# 110681189 (Thioredoxin domain-containing protein) in Aedes aegypti

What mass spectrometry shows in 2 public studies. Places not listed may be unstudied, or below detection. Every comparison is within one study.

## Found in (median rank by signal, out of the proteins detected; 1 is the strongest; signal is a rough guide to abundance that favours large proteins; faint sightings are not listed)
midgut	rank 960 of 2900 (1 study)
testis (Aedes aegypti with Wolbachia pipientis)	rank 1000 of 2400 (1 study)

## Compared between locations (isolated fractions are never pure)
early embryo vs testis [Aedes aegypti]: quantified only in testis (n=3)